## Rattus norvegicus Mt2 Metallothionein-2

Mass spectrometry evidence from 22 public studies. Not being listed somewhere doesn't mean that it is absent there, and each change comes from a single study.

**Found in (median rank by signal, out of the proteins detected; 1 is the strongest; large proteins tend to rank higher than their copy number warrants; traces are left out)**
• bone marrow mesenchymal stromal cells	#91 of 7300 (1 study)
• testis	#730 of 4200 (2 studies, 730 to 740)
• kidney	#1100 of 5100 (3 studies, 790 to 1300)
• primary hepatocytes	#800 of 2200 (1 study)
• ependymal cells	#690 of 1100 (1 study)
• lateral septum	#2000 of 3800 (1 study)
• liver	#2000 of 3400 (2 studies, 1100 to 2800)
• cortical neurons	#2300 of 4700 (1 study)
• PC12 cells	#2500 of 3900 (1 study)
• heart	#2500 of 4000 (1 study)
• cardiomyocytes	#3000 of 5500 (1 study)
• kidney tubules	#3600 of 5900 (1 study)
• hippocampus	#3700 of 5600 (1 study)
• heart primordium	#4600 of 7200 (1 study)
• neurointermediate lobe of pituitary	#4800 of 7000 (1 study)

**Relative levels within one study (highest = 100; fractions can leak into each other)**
• testis 100, kidney 75
• microvascular fragment spheroids 100, angiotumoroids 76, tumor cell spheroids 5

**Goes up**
• angiotumoroids of primary rat breast tumor cells co-cultured with adipose-derived microvascular fragments in low-attachment culture vs spheroids of primary rat breast tumor cells grown in low-attachment culture | angiotumoroid (tumor cells plus microvascular fragments) vs tumor cell spheroid | 14-fold (n=4)
• liver of adult male Sprague-Dawley rats fed a standard diet | low-dose disulfiram vs control diet | 16-fold (n=8)
• liver of adult male Sprague-Dawley rats fed a standard diet | high-dose disulfiram vs control diet | 48-fold (n=8)
• primary liver sinusoidal endothelial cells from male Sprague Dawley rats, cultured on collagen | dexamethasone vs untreated, both at 24 h | 5.9-fold (n=3)
• primary liver sinusoidal endothelial cells from male Sprague Dawley rats, cultured on collagen | dexamethasone plus IL-1β vs IL-1β alone, at 24 h | 6.6-fold (n=3)
• lung tissue of rats | 3 h after oleic acid vs before treatment | 16-fold (n=3)
• lung tissue of rats | 6 h after oleic acid vs before treatment | 31-fold (n=3)
• lung tissue of rats | 24 h after oleic acid vs before treatment | 5.8-fold (n=3)
• spinal cord of adult Sprague-Dawley rats | cryoapplication spinal cord injury site vs intact (15 h) | 4.5-fold (n=2)

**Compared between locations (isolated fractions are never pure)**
• Rattus norvegicus | lung vs kidney | quantified only in kidney (n=4)
• Rattus norvegicus | testis vs liver, both fresh frozen | 17-fold higher (n=4)